Coilin (Coil) in Rattus norvegicus

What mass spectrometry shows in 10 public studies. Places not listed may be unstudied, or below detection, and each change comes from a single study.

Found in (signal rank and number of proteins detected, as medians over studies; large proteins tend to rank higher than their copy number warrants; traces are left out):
- atrial cardiomyocytes; no. 1400 of 4400 (1 study)
- spermatocytes; no. 2000 of 4300 (1 study)
- INS-1 cells; no. 3000 of 5000 (1 study)
- Sertoli cells; no. 2800 of 4400 (1 study)
- spermatids; no. 2900 of 4200 (1 study)
- cardiomyocytes; no. 3400 of 5500 (1 study)
- NR8383 cells; no. 3900 of 6000 (1 study)
- testis; no. 3900 of 5600 (1 study)
- primitive heart tube; no. 4500 of 7100 (1 study)
- heart primordium; no. 4600 of 7200 (1 study)
- neurointermediate lobe of pituitary; no. 4700 of 7000 (1 study)
- bone marrow mesenchymal stromal cells; no. 5100 of 7300 (1 study)
- INS-1E cells; no. 6800 of 10000 (1 study)

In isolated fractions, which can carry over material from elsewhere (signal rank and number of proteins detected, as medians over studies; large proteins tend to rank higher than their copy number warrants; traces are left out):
- INS-1E cells, nucleus; no. 2800 of 9300 (1 study)

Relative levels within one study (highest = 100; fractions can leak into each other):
- fractions of INS-1E cells: nucleus 100, membranes 15, whole 12, cytoplasm 5

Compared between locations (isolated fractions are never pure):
- Rattus norvegicus INS-1E cells | nucleus vs total lysate | 7.2× higher (n=3)